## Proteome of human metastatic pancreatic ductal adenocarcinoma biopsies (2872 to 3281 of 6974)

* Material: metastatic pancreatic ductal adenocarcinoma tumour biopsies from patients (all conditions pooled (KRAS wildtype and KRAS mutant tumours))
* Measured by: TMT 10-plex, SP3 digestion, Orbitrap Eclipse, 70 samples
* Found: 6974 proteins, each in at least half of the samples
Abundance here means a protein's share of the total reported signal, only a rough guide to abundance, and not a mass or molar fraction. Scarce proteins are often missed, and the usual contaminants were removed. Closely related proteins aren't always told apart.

gene,share (ppm)
SLIRP,32
MEPCE,32
EIF3F,32
SFXN1,32
S100P,32
PLEKHA5,32
UBQLN1,32
GNE,32
ATRN,32
EIF2B4,32
RHOG,32
CLEC11A,32
GLRX3,32
PARD3,32
CPN2,32
VAV1,32
PDPR,32
RAB18,32
CTBS,32
NUP153,32
HSPA14,32
ATP5ME,32
ATP5MG,32
UQCRQ,32
ITGB6,32
ARHGAP35,32
PEX14,32
PGLYRP2,32
CYP51A1,32
ELAC2,32
CTCF,32
FCN1,32
ISG20L2,32
BIN2,32
DNAH5,32
SNX12,32
IRF2BPL,32
FOXK1,32
DNAJC2,32
SRSF4,32
ENG,32
OLFML3,32
ERLEC1,32
IFIT1,32
FGGY,32
PFDN2,32
EPS15L1,32
JPT1,32
ATP6V0C,32
NEDD4L,32
MAPK1,32
RCSD1,32
YAP1,32
NPC2,32
RRP8,32
SKIC2,32
ITGAX,31
NFIC,31
DUT,31
PDHX,31
S100A16,31
ARHGEF12,31
HBS1L,31
PALM,31
AFAP1,31
ADNP,31
DIDO1,31
NDUFA9,31
MICALL1,31
SLC12A2,31
SOWAHB,31
BCL2L13,31
EMC2,31
RAB11FIP5,31
STAM,31
PRRC1,31
PAK1,31
GATA6,31
DDX54,31
KLKB1,31
FHOD1,31
EXOSC10,31
EMC8,31
GPX1,31
SLC38A10,31
GATAD2A,31
IL6,31
RBM27,31
MT-CO1,31
ABT1,31
DNAJB2,31
GTF2F2,31
EMP2,31
ENOSF1,31
ACAP1,31
NOP16,31
UBAC1,31
SPINT1,30
EIF2D,30
ABCC2,30
SRI,30
MRPL3,30
CELF1,30
CD4,30
UBA52,30
SNX17,30
SETD7,30
DDX56,30
ATG16L1,30
UCHL1,30
MMP8,30
OSBPL3,30
PPP3CA,30
PARP9,30
VTA1,30
RPF2,30
NECAP2,30
BAX,30
LAS1L,30
ARHGAP12,30
FARP2,30
TMCO1,30
ABCC6,30
PCM1,30
CD2BP2,30
DOCK2,30
SEC11A,30
IGLV3-9,30
EFEMP2,30
RRAS2,30
YY1,30
SULT2B1,30
CAP2,30
ASAP1,30
CCDC86,30
SLCO1B3,30
SH3BGRL,30
CCDC25,30
DHRS7,30
PECAM1,30
SCFD1,30
CLPTM1,30
WDR44,30
CHMP2B,29
DAB2,29
MAN1A1,29
MRPL24,29
H2AC21,29
LEMD3,29
MMP14,29
CAPS,29
CARMIL1,29
ARPIN,29
ABHD16A,29
SLC39A14,29
RAB5B,29
TMEM63A,29
PCMT1,29
CAMP,29
GLIPR2,29
KIF21A,29
KIAA0319L,29
HDGFL2,29
GALNT4,29
H3-3A,29
INPPL1,29
HACL1,29
VWA5A,29
SEMA4B,29
SIRPA,29
PPP1R12C,29
GTPBP1,29
CST6,29
FETUB,29
RRAGC,29
MT-CYB,29
RHOT2,29
SVIL,29
DHRS7B,29
MANF,29
ARFIP1,29
FBXO2,29
CASP1,29
PTX3,29
IL16,29
MMAB,29
PPFIA1,29
ILKAP,29
FBLL1,29
NAA10,29
TTC38,29
TSN,29
SKAP2,29
AP3M1,29
CWC15,29
ALOX5AP,29
MMAA,29
ASH2L,29
KRT20,29
CLDN18,29
ABCB11,29
TOM1,29
ANO10,29
APLP2,29
EXOSC9,28
TAX1BP1,28
TCF20,28
TMEM87A,28
NUP50,28
SNAP29,28
RAB32,28
IGLC7,28
FGL1,28
SLC35B2,28
ACOT13,28
LUC7L,28
PRPSAP1,28
RIPK1,28
ACP1,28
SOD3,28
SMC4,28
MFN2,28
SUPV3L1,28
TIMP3,28
TMBIM1,28
ACADL,28
PPID,28
SMNDC1,28
NOC2L,28
TOR1AIP2,28
DECR2,28
TMOD2,28
BRI3BP,28
RFC4,28
ANKHD1,28
LGALS9,28
FAHD2A,28
RNF40,28
UBE2O,28
PLEKHA7,28
CA3,28
STEAP3,28
CYBRD1,28
LRG1,28
CDH13,28
CADM1,28
NDUFA12,28
MME,28
MMP2,28
PTPRJ,28
CSNK1D,28
TIMM9,28
DNMT1,28
RBM22,28
COL11A1,28
MEAK7,28
NUFIP2,28
TAPBPL,28
FAHD1,28
STAMBP,28
PPP4R1,28
RNF181,28
PRKAG1,28
DAO,27
EPB41L5,27
GYG1,27
FCGR3A,27
UNC13D,27
CYBC1,27
ARHGEF5,27
CLMN,27
YES1,27
PUM1,27
TCEA3,27
ARPC5L,27
TGS1,27
NEMF,27
VPS50,27
NAE1,27
PLIN2,27
GOPC,27
ATP5F1E,27
IGF2,27
MCU,27
AIG1,27
PEA15,27
RPRD1B,27
APOL1,27
SRPK1,27
LPCAT2,27
DDX19B,27
SLCO2B1,27
MYO5A,27
CRELD2,27
TRIM22,27
PTPRA,27
GALNT12,27
MIX23,27
SLAIN2,27
TPD52,27
NMD3,27
SLC38A3,27
UBE2R2,27
CEP131,27
GLA,27
PADI4,27
BCO2,27
DNAJB12,27
ARHGAP18,27
VPS45,27
CEBPZ,27
XPC,27
STK38L,27
PRKG1,27
PIK3R1,27
ABHD12,27
GLCE,27
OSTF1,27
LCLAT1,27
TERF2IP,27
MB,27
ZC3H14,27
SNX4,27
PLCD1,27
RIOK1,27
PTPA,27
STAB2,26
CYP4A11,26
HPGD,26
CSK,26
TMPO,26
TBC1D5,26
HLTF,26
CCDC22,26
EPB41L3,26
CHMP4A,26
DDI2,26
NDUFS2,26
IQSEC1,26
PRKAB1,26
DDX55,26
ACYP2,26
ANK3,26
AAMP,26
ARHGAP45,26
DIS3L2,26
DCTN4,26
CMTR1,26
PGM2L1,26
ARIH1,26
IGKV1-5,26
USP8,26
CBLL1,26
KGD4,26
UNC45A,26
NDUFS6,26
CHD3,26
DGKA,26
PELO,26
TRA2A,26
IGF2BP1,26
GRB2,26
ARRB1,26
FAF1,26
CRTAP,26
PFN2,26
CLN5,26
SHPK,26
UTP3,26
SARG,26
NRF1,26
NCAPD2,26
XPOT,26
TMA16,26
WDR33,26
SRPX2,26
ABCC3,26
TK2,26
PSME3IP1,26
BTN3A3,26
CRNKL1,26
VNN1,26
EI24,26
IFIT3,26
FAM91A1,26
AGMO,26
PRG2,26
PTK2,26
VAC14,26
FAM98B,26
SLC4A2,26
HMG20A,26
CTSL,26
RBP5,26
TMEM30A,26
SERPINA7,26
PAXX,26
ADPGK,26
TFR2,26
SMARCC1,26
PRKCB,25
MYC,25
CCDC9B,25
LIMS2,25
RBM28,25
MAPK9,25
NDUFA4,25
SRPRB,25
PMM2,25
LPGAT1,25